== Mus musculus Hexokinase HKDC1 (Hkdc1) ==

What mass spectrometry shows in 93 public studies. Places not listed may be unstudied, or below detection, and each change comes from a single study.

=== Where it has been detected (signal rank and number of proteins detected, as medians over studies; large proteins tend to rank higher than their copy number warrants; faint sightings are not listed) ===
- small intestine — #150 of 5200 (3 studies, 110 to 830)
- small intestine epithelium — #250 of 4200 (2 studies, 240 to 260)
- intestine — #540 of 6000 (4 studies, 100 to 1900)
- intestinal villus — #240 of 1000 (1 study)
- jejunum — #530 of 4500 (4 studies, 66 to 960)
- intestinal organoids — #640 of 4600 (3 studies, 490 to 1600)
- colon (Mus musculus with Citrobacter rodentium) — #800 of 4700 (1 study)
- large intestine — #1100 of 7300 (1 study)
- stomach — #1100 of 7100 (1 study)
- tendon — #720 of 2300 (1 study)
- dorsal root ganglion — #1800 of 8800 (2 studies, 1200 to 2400)
- ileum — #780 of 1600 (3 studies, 340 to 1000)
- forebrain — #1800 of 7600 (1 study)
- neural retina — #1600 of 6200 (2 studies, 1500 to 1700)
- Th17 cells — #1200 of 3100 (1 study)
- glomeruli — #2200 of 9700 (1 study)
- fetal liver HSPCs — #1400 of 3800 (1 study)
- cortical GFP-negative cells — #1500 of 3900 (2 studies, 960 to 2000)
- gonadal adipose tissue — #1900 of 6400 (1 study)
- astrocytes — #1900 of 6200 (1 study)
- retina — #1800 of 5400 (6 studies, 800 to 2500)
- NIH-3T3 cells — #2000 of 6200 (2 studies, 1500 to 2600)
- IMG microglial cells — #2400 of 7700 (2 studies, 440 to 4300)
- T cells — #1100 of 1600 (1 study)
- calvaria — #2000 of 4600 (1 study)
- pancreas — #2600 of 7400 (2 studies, 2100 to 3100)
- pancreatic epithelial cells — #2400 of 5400 (1 study)
- intestinal epithelial cells — #2800 of 7300 (1 study)
- colon epithelial cells — #2600 of 5800 (2 studies, 2400 to 2800)
- reprogrammed hepatocytes — #2100 of 3800 (1 study)
- Paneth cells (Mus musculus with Salmonella enterica) — #2400 of 4600 (1 study)
- Paneth cells — #2500 of 4600 (1 study)
- proximal colon — #2900 of 5900 (1 study)
- brain endothelial cells — #3000 of 6400 (2 studies, 2400 to 3600)
- cytotoxic T cells — #3200 of 6800 (3 studies, 3000 to 3800)
- hepatoma cells — #3600 of 8600 (1 study)
- microglia — #3500 of 8000 (2 studies, 3300 to 3600)
- embryo — #2900 of 5700 (1 study)
- kidney tubules — #3100 of 6100 (2 studies, 3100 to 3200)
- hippocampal neurons — #3700 of 8000 (1 study)
- CD8 T cells — #3400 of 6700 (2 studies, 2400 to 4400)
- pelvis — #3300 of 6100 (1 study)
- mini-oocytes — #3300 of 6000 (1 study)
- pancreatic cancer cells — #3600 of 7100 (1 study)
- forearm bone — #3500 of 6400 (1 study)
- cecum — #2900 of 4200 (1 study)
- kidney — #3500 of 6000 (9 studies, middle half 2800 to 4300)
- glomerulus — #3600 of 6200 (2 studies, 2600 to 4500)
- femur — #4100 of 6200 (1 study)
- colon — #5100 of 8800 (1 study)

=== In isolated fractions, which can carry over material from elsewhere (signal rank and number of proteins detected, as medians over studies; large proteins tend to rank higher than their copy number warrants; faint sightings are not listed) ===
- intestine, integral membranes — #35 of 1900 (1 study)
- intestinal organoids, mitochondria — #97 of 2700 (1 study)
- bone marrow, cytoplasm — #550 of 8000 (1 study)
- heart, mitochondria — #580 of 3000 (1 study)
- retina, membranes — #1000 of 4200 (1 study)

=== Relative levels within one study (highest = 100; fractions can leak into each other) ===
- intestinal villus 100, intestinal smooth muscle 32, intestinal crypt (Paneth cell-enriched) 9
- brain 100, small intestine 81, heart 74, skeletal muscle 36, down to kidney 8
- dorsal root ganglion 100, paw skin 24
- fractions of 4T1 cells: 2800 g pellet 100

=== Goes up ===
- splenic CD23+ B cells from mice, purified and stimulated in vitro | TLR9 ligand added vs none, in wild-type B cells stimulated with anti-IgM and anti-CD40 | 2.2× (n=4)
- splenic CD23+ B cells from mice, purified and stimulated in vitro | TLR9 ligand added vs none, in Rock1 knockout B cells stimulated with anti-IgM and anti-CD40 | 2.4× (n=4)
- tibial bone marrow of adult male C57BL/6JCrl mice | adenine-induced chronic kidney disease vs control diet, both vehicle-treated | 2.1× (n=5)
- brown adipose tissue of mice | 12 weeks high-fat diet vs chow diet, in wild type | 1.3× (n=4)
- cecum of adult female C57BL/6J mice | germ-free vs conventional microbiota | 3.9× (n=7)
- EpCAM+ colonic epithelial cells sorted from distal colon of C57BL/6 mice | C. rodentium-attached vs non-attached cells, wild-type infection at 6 dpi | 1.7× (n=3)
- EpCAM+ colonic epithelial cells sorted from distal colon of C57BL/6 mice | C. rodentium-attached vs non-attached cells, CRM12 infection at 6 dpi | 1.6× (n=3)
- mouse embryonic fibroblasts and early iPSC colonies during reprogramming with Yamanaka factors | day 3 vs day 0 of reprogramming, wild-type | 2.6× (n=3)
- mini-gut organoids grown from mouse Lgr5+ intestinal stem cells in Matrigel | differentiated enterocyte-like state (Wnt inhibition with IWP-2) vs crypt-like state (Wnt stimulation with CHIR99021) | 7× (n=3)
- mini-gut organoids grown in Matrigel from mouse Lgr5+ intestinal stem cells | differentiated (Wnt inhibition, IWP-2) vs crypt-like (Wnt stimulation, CHIR99021) | 7× (n=3)
- livers of adult female mice after 24 h fasting | hepatocyte Tsc1 knockout vs wild type | 1.7× (n=4)
- livers of adult female mice after 24 h fasting | hepatocyte Tsc1 knockout with RagA GTP vs wild type | 3× (n=4)
- lung tissue of mice | bleomycin-induced fibrosis at day 28 vs healthy day 0 | 3.6× (n=4)
- lung of adult C57BL/6J mice | bleomycin (21 days) vs PBS, in wild type | 1.3× (n=3)
- pancreas of mice | cerulein-induced acute pancreatitis vs sham | 1.6× (n=6)

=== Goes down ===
- mouse C3H10T1/2 cells | Acly shRNA knockdown vs control | 1.6× (n=3)
- in vitro activated cytotoxic T lymphocytes from mouse, maintained in IL-2 | Usp30 knockout vs wild type, both restimulated with anti-CD3 for 4.5 h | 2.3× (n=4)
- in vitro activated cytotoxic T lymphocytes from mouse, maintained in IL-2 | Usp30 knockout vs wild type, both restimulated with anti-CD3 for 4.5 h plus cycloheximide | 2.2× (n=4)
- mouse embryonic fibroblasts and early iPSC colonies during reprogramming with Yamanaka factors | CYLD-deficient vs wild-type, day 3 of reprogramming | 1.6× (n=3)
- kidney of 21-month-old male C57BL/6J mice | young plasma sEV injection vs PBS injection | 1.3× (n=4)
- liver of C57BL/6J mice | 4 weeks vs 1 week of age | quantified only in 1 week (n=10)
- proximal colon of mice | treated vs untreated | 3.3× (n=8)
- photoreceptor segments of retinas from 2.5-month-old mice | rod-specific Vhl knockout vs control | 3.5× (n=6)

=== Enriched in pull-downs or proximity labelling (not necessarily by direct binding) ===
- primary hippocampal neurons from wild-type neonatal mice cultured to DIV12, biotinylated by antibody-guided proximity labeling | anti-IgLON5 antibody-induced IgLON5 cluster proximity labeling vs control IgG labeling | 2.7× (n=4)

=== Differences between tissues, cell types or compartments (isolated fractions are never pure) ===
- Mus musculus | GFP-positive interneurons vs GFP-negative cells, both sham | 2.4× lower (n=6)
- Mus musculus | dorsal spinal cord vs dorsal root ganglia | quantified only in DRG (n=6)
- laser-capture microdissected regions of mouse small intestine | crypt region (Paneth cell-enriched) vs villi | 12× lower (n=3)
- Mus musculus | villi vs crypts, both pair-fed | 3.9× higher (n=7)
- Mus musculus nuclear extract | kidney vs liver, ZT4 | 4.4× lower (n=3)
- Mus musculus | Lgr5-high cells vs Lgr5-low cells | 5.7× lower (n=12)
- Mus musculus | epithelial cell-enriched fraction vs whole jejunum tissue | 2.1× higher (n=9)